Danio rerio pdcd10b Programmed cell death protein 10-B

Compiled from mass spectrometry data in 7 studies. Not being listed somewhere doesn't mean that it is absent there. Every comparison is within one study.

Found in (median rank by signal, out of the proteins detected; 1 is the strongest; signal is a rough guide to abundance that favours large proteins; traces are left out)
PAC2 cells  #800 of 6400 (1 study)
retina  #660 of 1300 (1 study)
larval trunk  #1500 of 5700 (1 study)
gastrointestinal tract  #1200 of 1700 (1 study)
larva  #2500 of 6000 (1 study)
atrium  #3000 of 5300 (1 study)
liver  #3100 of 5200 (1 study)
ventricle  #3100 of 5000 (1 study)